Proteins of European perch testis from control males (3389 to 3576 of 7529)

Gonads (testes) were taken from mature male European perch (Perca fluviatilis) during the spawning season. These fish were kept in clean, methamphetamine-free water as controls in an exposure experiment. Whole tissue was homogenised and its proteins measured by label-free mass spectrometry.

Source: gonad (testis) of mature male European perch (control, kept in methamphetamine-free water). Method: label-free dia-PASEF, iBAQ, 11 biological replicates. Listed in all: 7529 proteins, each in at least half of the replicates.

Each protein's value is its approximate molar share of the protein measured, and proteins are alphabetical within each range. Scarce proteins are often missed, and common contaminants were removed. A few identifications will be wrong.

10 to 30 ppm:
{"gene or accession": "A0A484BZY6", "protein": "EF-hand domain-containing protein"}
{"gene or accession": "A0A484C0C2", "protein": "APC membrane recruitment protein 2"}
{"gene or accession": "A0A484C1J0", "protein": "Formin-like protein 1"}
{"gene or accession": "A0A484C1T1", "protein": "Serine/threonine-protein kinase receptor"}
{"gene or accession": "A0A484C2Z4", "protein": "B30.2/SPRY domain-containing protein"}
{"gene or accession": "A0A484C3C1", "protein": "phosphatidylinositol-3,4-bisphosphate 4-phosphatase"}
{"gene or accession": "A0A484C566", "protein": "Uncharacterized protein"}
{"gene or accession": "A0A484C790", "protein": "Ancestral coatomer element 1 Sec16/Sec31 domain-containing protein"}
{"gene or accession": "A0A484C8V1", "protein": "Mitogen-activated protein kinase kinase kinase"}
{"gene or accession": "A0A484CBJ4", "protein": "VWFA domain-containing protein"}
{"gene or accession": "A0A484CE53", "protein": "Gypsy retrotransposon integrase-like protein 1"}
{"gene or accession": "A0A484CFF1", "protein": "Class II aldolase/adducin N-terminal domain-containing protein"}
{"gene or accession": "A0A484CH64", "protein": "Myosin tail domain-containing protein"}
{"gene or accession": "A0A484CHD6", "protein": "GTP-binding protein 1"}
{"gene or accession": "A0A484CJQ5", "protein": "SHC-transforming protein 3"}
{"gene or accession": "A0A484CJZ4", "protein": "Leucine-rich repeat-containing protein 14"}
{"gene or accession": "A0A484CMD6", "protein": "Bifunctional lysine-specific demethylase and histidyl-hydroxylase"}
{"gene or accession": "A0A484CN42", "protein": "Inward rectifier potassium channel C-terminal domain-containing protein"}
{"gene or accession": "A0A484CN86", "protein": "PH domain-containing protein"}
{"gene or accession": "A0A484CP08", "protein": "GTF2I repeat domain containing 1"}
{"gene or accession": "A0A484CP80", "protein": "BRCA1-A complex subunit RAP80"}
{"gene or accession": "A0A484CRC4", "protein": "Alpha-tubulin N-acetyltransferase 1"}
{"gene or accession": "A0A484CRF7", "protein": "RING-type domain-containing protein"}
{"gene or accession": "A0A484CS18", "protein": "polynucleotide adenylyltransferase"}
{"gene or accession": "A0A484CSV2", "protein": "DUF4592 domain-containing protein"}
{"gene or accession": "A0A484D1H5", "protein": "Paired box protein Pax-6"}
{"gene or accession": "A0A484D2F7", "protein": "Cholesterol side-chain cleavage enzyme, mitochondrial"}
{"gene or accession": "A0A484D467", "protein": "Fanconi-associated nuclease"}
{"gene or accession": "A0A484D5R6", "protein": "[Histone H3]-dimethyl-L-lysine(36) demethylase"}
{"gene or accession": "A0A484D6C9", "protein": "C2H2-type domain-containing protein"}
{"gene or accession": "A0A484D9G6", "protein": "Growth factor receptor-bound protein 10"}
{"gene or accession": "A0A484DB07", "protein": "BRCT domain-containing protein"}
{"gene or accession": "A0A484DBH7", "protein": "Paxillin"}
{"gene or accession": "A0A484DCY2", "protein": "CXXC-type domain-containing protein"}
{"gene or accession": "A0A484DEB9", "protein": "WW domain-containing protein"}
{"gene or accession": "A0A484DED0", "protein": "Phosphoinositide phospholipase C"}
{"gene or accession": "A0A484DFS6", "protein": "RING-type domain-containing protein"}
{"gene or accession": "A0A484DFS7", "protein": "PH domain-containing protein"}
{"gene or accession": "A0A484DKK2", "protein": "mitogen-activated protein kinase kinase"}
{"gene or accession": "A0A484DL43", "protein": "SRCR domain-containing protein"}
{"gene or accession": "A0A484DNJ2", "protein": "Cadherin domain-containing protein"}
{"gene or accession": "A0A484DQQ4", "protein": "ZP domain-containing protein"}
{"gene or accession": "A0A6A5DNQ5", "protein": "Centrosomal protein of 83 kDa"}
{"gene or accession": "A0A6A5DQ67", "protein": "Serine/threonine-protein kinase SBK1"}
{"gene or accession": "A0A6A5DQN5", "protein": "PX domain-containing protein"}
{"gene or accession": "A0A6A5DRN4", "protein": "GH84 domain-containing protein"}
{"gene or accession": "A0A6A5DS98", "protein": "mRNA decay activator protein ZFP36"}
{"gene or accession": "A0A6A5DT34", "protein": "Akirin-2"}
{"gene or accession": "A0A6A5DVJ2", "protein": "Activator of transcription and developmental regulator AUTS2 a"}
{"gene or accession": "A0A6A5DZ01", "protein": "Ras association (RalGDS/AF-6) and pleckstrin homology domains 1b"}
{"gene or accession": "A0A6A5E0D7", "protein": "Disrupted in schizophrenia 1 protein"}
{"gene or accession": "A0A6A5E1C7", "protein": "XK-related protein"}
{"gene or accession": "A0A6A5E2M2", "protein": "Glutamate receptor"}
{"gene or accession": "A0A6A5E2N6", "protein": "Platelet glycoprotein 4"}
{"gene or accession": "A0A6A5E337", "protein": "SAM domain-containing protein"}
{"gene or accession": "A0A6A5E3B9", "protein": "3-beta hydroxysteroid dehydrogenase/isomerase domain-containing protein"}
{"gene or accession": "A0A6A5E3H9", "protein": "Uncharacterized protein"}
{"gene or accession": "A0A6A5E531", "protein": "Serine/threonine-protein kinase SBK1"}
{"gene or accession": "A0A6A5E7V6", "protein": "VPS9 domain-containing protein"}
{"gene or accession": "A0A6A5E8J8", "protein": "G domain-containing protein"}
{"gene or accession": "A0A6A5E8W4", "protein": "Cathepsin L.1"}
{"gene or accession": "A0A6A5E9M5", "protein": "SPRY domain-containing SOCS box protein 3"}
{"gene or accession": "A0A6A5EBG4", "protein": "Peptidase M14 carboxypeptidase A domain-containing protein"}
{"gene or accession": "A0A6A5EBS6", "protein": "Eukaryotic peptide chain release factor GTP-binding subunit"}
{"gene or accession": "A0A6A5EC52", "protein": "J domain-containing protein"}
{"gene or accession": "A0A6A5ECE5", "protein": "SUEL-type lectin domain-containing protein"}
{"gene or accession": "A0A6A5ECS3", "protein": "WD repeat-containing protein 44"}
{"gene or accession": "A0A6A5EDS8", "protein": "TGF-beta family profile domain-containing protein"}
{"gene or accession": "A0A6A5EF16", "protein": "Afadin"}
{"gene or accession": "A0A6A5EFN9", "protein": "Collagen IV NC1 domain-containing protein"}
{"gene or accession": "A0A6A5EGU2", "protein": "Striatin N-terminal domain-containing protein"}
{"gene or accession": "A0A6A5EGU3", "protein": "Hyaluronan and proteoglycan link protein 2"}
{"gene or accession": "A0A6A5EK14", "protein": "C2H2-type domain-containing protein"}
{"gene or accession": "A0A6A5EKF5", "protein": "Gasdermin pore forming domain-containing protein"}
{"gene or accession": "A0A6A5EL52", "protein": "ZP domain-containing protein"}
{"gene or accession": "A0A6A5ELV3", "protein": "Synapsin IIa"}
{"gene or accession": "A0A6A5EMG6", "protein": "FCS-type domain-containing protein"}
{"gene or accession": "A0A6A5EN58", "protein": "DEP domain-containing protein"}
{"gene or accession": "A0A6A5ENY6", "protein": "Transcription factor"}
{"gene or accession": "A0A6A5EPB7", "protein": "CXXC-type domain-containing protein"}
{"gene or accession": "A0A6A5EQ75", "protein": "Solute carrier organic anion transporter family member"}
{"gene or accession": "A0A6A5EQA1", "protein": "RNA helicase"}
{"gene or accession": "A0A6A5ERH3", "protein": "Arf-GAP with SH3 domain, ANK repeat and PH domain-containing protein 2-like"}
{"gene or accession": "A0A6A5ERI9", "protein": "Uncharacterized protein"}
{"gene or accession": "A0A6A5ESA3", "protein": "Neuregulin 2a"}
{"gene or accession": "A0A6A5ESN3", "protein": "AU RNA binding protein/enoyl-CoA hydratase"}
{"gene or accession": "A0A6A5ETD5", "protein": "Sperm-associated antigen 1A"}
{"gene or accession": "A0A6A5ETV7", "protein": "MAP7 domain-containing protein 1-like"}
{"gene or accession": "A0A6A5EVM1", "protein": "Histone-arginine methyltransferase CARM1"}
{"gene or accession": "A0A6A5EW47", "protein": "Shisa family member 6"}
{"gene or accession": "A0A6A5EXF1", "protein": "rRNA N6-adenosine-methyltransferase ZCCHC4"}
{"gene or accession": "A0A6A5EYU9", "protein": "RING-type domain-containing protein"}
{"gene or accession": "A0A6A5F088", "protein": "E2F/DP family winged-helix DNA-binding domain-containing protein"}
{"gene or accession": "A0A6A5F2Z7", "protein": "Protein kinase domain-containing protein"}
{"gene or accession": "A0A6A5F362", "protein": "Lipid scramblase CLPTM1L"}
{"gene or accession": "A0A6A5F3U3", "protein": "Cingulin"}
{"gene or accession": "A0A6A5F411", "protein": "Glutathione reductase"}
{"gene or accession": "A0A6A5F499", "protein": "DNA replication licensing factor MCM4"}
{"gene or accession": "A0A6A5F953", "protein": "Bystin"}
{"gene or accession": "A0A6A5F9K2", "protein": "Glutathione hydrolase"}
{"gene or accession": "A0A6A5FAC9", "protein": "Rapunzel 5"}
{"gene or accession": "A0A6A5FBG3", "protein": "3-dehydroquinate synthase domain-containing protein"}
{"gene or accession": "A0A6A5FD93", "protein": "Protein kinase domain-containing protein"}
{"gene or accession": "A0A6A5FGV1", "protein": "Collagen IV NC1 domain-containing protein"}
{"gene or accession": "A0A6A5FH87", "protein": "Uncharacterized protein"}
{"gene or accession": "A0A6A5FI03", "protein": "Choline dehydrogenase"}
{"gene or accession": "A0A6A5FKE8", "protein": "Cytoplasmic dynein 2 heavy chain 1"}
{"gene or accession": "A0A6A5FKJ6", "protein": "Protein phosphatase 1G"}
{"gene or accession": "A0A6A5FKY4", "protein": "Bcl-2-like protein 15"}
{"gene or accession": "A0A6A5FPL7", "protein": "RRM domain-containing protein"}
{"gene or accession": "A0A6A5FRG6", "protein": "Mitochondrial elongation factor 1"}
{"gene or accession": "A0A6A5FS55", "protein": "Ras-GEF domain-containing protein"}
{"gene or accession": "A0A6A5FSB6", "protein": "FERM and PDZ domain-containing protein 1"}
{"gene or accession": "EPR50_G00009520", "protein": "GPN-loop GTPase"}
{"gene or accession": "EPR50_G00036260", "protein": "Apoptosis facilitator Bcl-2-like protein 14"}
{"gene or accession": "EPR50_G00051360", "protein": "Kinesin motor domain-containing protein"}
{"gene or accession": "EPR50_G00058740", "protein": "VWFA domain-containing protein"}
{"gene or accession": "EPR50_G00070000", "protein": "Uncharacterized protein"}
{"gene or accession": "EPR50_G00074060", "protein": "Bromodomain adjacent to zinc finger domain protein 2A"}
{"gene or accession": "EPR50_G00080340", "protein": "IF rod domain-containing protein"}
{"gene or accession": "EPR50_G00090980", "protein": "Treslin N-terminal domain-containing protein"}
{"gene or accession": "EPR50_G00095930", "protein": "AAA+ ATPase domain-containing protein"}
{"gene or accession": "EPR50_G00104840", "protein": "RRM domain-containing protein"}
{"gene or accession": "EPR50_G00111530", "protein": "m7GpppX diphosphatase"}
{"gene or accession": "EPR50_G00114040", "protein": "Rubicon Homology domain-containing protein"}
{"gene or accession": "EPR50_G00117600", "protein": "Cadherin domain-containing protein"}
{"gene or accession": "EPR50_G00119020", "protein": "Peroxisomal bifunctional enzyme"}
{"gene or accession": "EPR50_G00127960", "protein": "C2 domain-containing protein"}
{"gene or accession": "EPR50_G00133150", "protein": "non-specific serine/threonine protein kinase"}
{"gene or accession": "EPR50_G00155500", "protein": "Fibronectin type-III domain-containing protein"}
{"gene or accession": "EPR50_G00181800", "protein": "SET domain-containing protein"}
{"gene or accession": "EPR50_G00186060", "protein": "Bromo domain-containing protein"}
{"gene or accession": "EPR50_G00186120", "protein": "Solute carrier family 23 member 1-like"}
{"gene or accession": "EPR50_G00189160", "protein": "Enoyl reductase (ER) domain-containing protein"}
{"gene or accession": "EPR50_G00190520", "protein": "MANSC domain-containing protein"}
{"gene or accession": "EPR50_G00192720", "protein": "CEP170 C-terminal domain-containing protein"}
{"gene or accession": "EPR50_G00193920", "protein": "Ig-like domain-containing protein"}
{"gene or accession": "EPR50_G00197040", "protein": "PH domain-containing protein"}
{"gene or accession": "EPR50_G00201240", "protein": "Spectrin beta chain, non-erythrocytic 5"}
{"gene or accession": "EPR50_G00210130", "protein": "PDZ domain-containing protein"}
{"gene or accession": "EPR50_G00223480", "protein": "MLLT10 histone lysine methyltransferase DOT1L cofactor"}
{"gene or accession": "EPR50_G00228870", "protein": "Myosin tail domain-containing protein"}
{"gene or accession": "EPR50_G00231860", "protein": "SCA7 domain-containing protein"}
{"gene or accession": "EPR50_G00234060", "protein": "Prestin"}
{"gene or accession": "EPR50_G00244570", "protein": "Reverse transcriptase zinc-binding domain-containing protein"}
{"gene or accession": "PFLUV_G00001260", "protein": "Dynein regulatory complex subunit 4"}
{"gene or accession": "PFLUV_G00002710", "protein": "ATP-binding cassette, sub-family C (CFTR/MRP), member 10"}
{"gene or accession": "PFLUV_G00003540", "protein": "Transmembrane protease serine 6"}
{"gene or accession": "PFLUV_G00011680", "protein": "Collagen alpha-1(XVII) chain-like"}
{"gene or accession": "PFLUV_G00028640", "protein": "U5 small nuclear ribonucleoprotein TSSC4"}
{"gene or accession": "PFLUV_G00031550", "protein": "Kinesin-like protein"}
{"gene or accession": "PFLUV_G00041520", "protein": "Ellis-van Creveld syndrome protein"}
{"gene or accession": "PFLUV_G00072740", "protein": "Prion protein, related sequence 3"}
{"gene or accession": "PFLUV_G00075760", "protein": "Synphilin-1 alpha-Synuclein-binding domain-containing protein"}
{"gene or accession": "PFLUV_G00078340", "protein": "Uncharacterized protein"}
{"gene or accession": "PFLUV_G00081090", "protein": "Microtubule-actin cross-linking factor 1-like"}
{"gene or accession": "PFLUV_G00091210", "protein": "VWFA domain-containing protein"}
{"gene or accession": "PFLUV_G00091600", "protein": "Ig-like domain-containing protein"}
{"gene or accession": "PFLUV_G00092310", "protein": "NTR domain-containing protein"}
{"gene or accession": "PFLUV_G00094630", "protein": "Cortactin-binding protein 2"}
{"gene or accession": "PFLUV_G00096360", "protein": "JmjC domain-containing protein"}
{"gene or accession": "PFLUV_G00127990", "protein": "AAA+ ATPase domain-containing protein"}
{"gene or accession": "PFLUV_G00149510", "protein": "Phosphoinositide phospholipase C"}
{"gene or accession": "PFLUV_G00149580", "protein": "Lariat debranching enzyme C-terminal domain-containing protein"}
{"gene or accession": "PFLUV_G00157750", "protein": "BAT2 N-terminal domain-containing protein"}
{"gene or accession": "PFLUV_G00160630", "protein": "Tenascin-like"}
{"gene or accession": "PFLUV_G00161630", "protein": "C2H2-type domain-containing protein"}
{"gene or accession": "PFLUV_G00174440", "protein": "Suppressor of cytokine signaling 1a"}
{"gene or accession": "PFLUV_G00184480", "protein": "B30.2/SPRY domain-containing protein"}
{"gene or accession": "PFLUV_G00191070", "protein": "3CxxC-type domain-containing protein"}
{"gene or accession": "PFLUV_G00197320", "protein": "Uncharacterized protein"}
{"gene or accession": "PFLUV_G00197350", "protein": "long-chain-fatty-acid--CoA ligase"}
{"gene or accession": "PFLUV_G00197600", "protein": "Golgin subfamily A member 6-like protein 22"}
{"gene or accession": "PFLUV_G00201350", "protein": "Protein kinase domain-containing protein"}
{"gene or accession": "PFLUV_G00209120", "protein": "Exocyst complex component Sec3 PIP2-binding N-terminal domain-containing protein"}
{"gene or accession": "PFLUV_G00210430", "protein": "RAD51 interacting motif domain-containing protein"}
{"gene or accession": "PFLUV_G00219380", "protein": "USP domain-containing protein"}
{"gene or accession": "PFLUV_G00228960", "protein": "Histone-lysine N-methyltransferase"}
{"gene or accession": "PFLUV_G00235120", "protein": "BHLH domain-containing protein"}
{"gene or accession": "PFLUV_G00246820", "protein": "Shisa family member 8b"}
{"gene or accession": "PFLUV_G00258220", "protein": "TIR domain-containing protein"}
{"gene or accession": "PFLUV_G00260540", "protein": "SH3 domain-containing protein"}
{"gene or accession": "PFLUV_G00264950", "protein": "Hyaluronidase"}
{"gene or accession": "PFLUV_G00267910", "protein": "HD domain-containing protein"}
{"gene or accession": "PFLUV_G00268030", "protein": "EF-hand domain-containing protein"}
{"gene or accession": "PFLUV_G00269540", "protein": "C2H2-type domain-containing protein"}
{"gene or accession": "PFLUV_G00272880", "protein": "Ig-like domain-containing protein"}
{"gene or accession": "PFLUV_G00275460", "protein": "TTF-type domain-containing protein"}